## CD244 (Natural killer cell receptor 2B4) in Homo sapiens

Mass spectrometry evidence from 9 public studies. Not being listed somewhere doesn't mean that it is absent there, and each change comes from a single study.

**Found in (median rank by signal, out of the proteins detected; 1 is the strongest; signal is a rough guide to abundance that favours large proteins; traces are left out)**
CD8+ CAR-T cells: no. 3600 of 6400 (1 study)
peripheral blood mononuclear cells: no. 3900 of 6100 (2 studies, 3700 to 4100)
CD34+ hematopoietic stem/progenitor cells: no. 4300 of 7000 (1 study)

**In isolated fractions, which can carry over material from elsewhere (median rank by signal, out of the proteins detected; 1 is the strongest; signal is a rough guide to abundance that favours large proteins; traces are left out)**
THP-1 cells, cell surface: no. 59 of 540 (1 study)

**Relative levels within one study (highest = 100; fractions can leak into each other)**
SUP-B15 cells cell surface 100, SEM cells cell surface 46, TOM-1 cells cell surface 29
TALL-104 cells 100, PEER cells 46, MOLT-16 cells 35, CCRF-CEM cells 31, down to TANOUE cells 2

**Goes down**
stimulation (anti-CD3/CD28, IL-12, IL-18, 18 h) vs IL-2 only — IL-2 expanded human MAIT cells isolated from blood and cultured — 1.6-fold (n=4)

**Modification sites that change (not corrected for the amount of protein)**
Y271 phosphotyrosine (Q9BZW8): CRP-XL (10 µg/ml, 5 min) vs resting — washed blood platelets from healthy adult volunteers — 1.6-fold lower (n=5)
Y342 phosphotyrosine (Q9BZW8): CRP-XL (10 µg/ml, 5 min) vs resting — washed blood platelets from healthy adult volunteers — 1.7-fold lower (n=5)